# MAD2 Mitotic spindle checkpoint component MAD2, Saccharomyces cerevisiae

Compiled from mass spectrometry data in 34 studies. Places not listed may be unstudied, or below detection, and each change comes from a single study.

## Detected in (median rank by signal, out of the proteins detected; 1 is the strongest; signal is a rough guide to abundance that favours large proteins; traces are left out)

- cultured cells	#1900 of 3600 (30 studies, middle half 1500 to 2200)
- meiotic cells	#1800 of 2600 (1 study)

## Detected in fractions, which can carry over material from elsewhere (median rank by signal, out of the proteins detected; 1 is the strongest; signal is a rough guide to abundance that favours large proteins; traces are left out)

- cultured cells, nucleus	#950 of 3300 (1 study)

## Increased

- tunicamycin (4 h) vs untreated — wild-type Saccharomyces cerevisiae cells grown in SCD medium — 1.7x (n=4)
- desiccated and rehydrated soluble fraction vs total lysate — clarified lysate of Saccharomyces cerevisiae BY4742 cells from log-phase culture — 1.5x (n=3)

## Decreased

- ethanol vs glucose as carbon source, wild type — Saccharomyces cerevisiae cells — 1.6x (n=4)

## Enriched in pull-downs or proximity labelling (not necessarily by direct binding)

- GFP-Sgt1 pull-down vs GFP alone, at 30 °C — anti-GFP pull-downs from Saccharomyces cerevisiae cells expressing GFP or GFP-Sgt1 — 2.3x (n=4)
- GFP-Sgt1 pull-down vs GFP alone, after heat shock at 42 °C for 30 min — anti-GFP pull-downs from Saccharomyces cerevisiae cells expressing GFP or GFP-Sgt1 — 2.1x (n=4)
- Tom6 Pfa trap-peptide pull-down vs cysteine-blocked control beads — pull-downs with peptide-coupled SulfoLink beads from cytosolic fractions of Saccharomyces cerevisiae grown on glycerol medium — quantified only in Tom6 Pfa peptide (n=3)

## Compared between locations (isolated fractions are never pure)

- Rtn1-isolated ER membranes vs whole cell lysate — Saccharomyces cerevisiae cells expressing Rtn1 bait grown in SCD complete medium — 2.1x higher (n=3)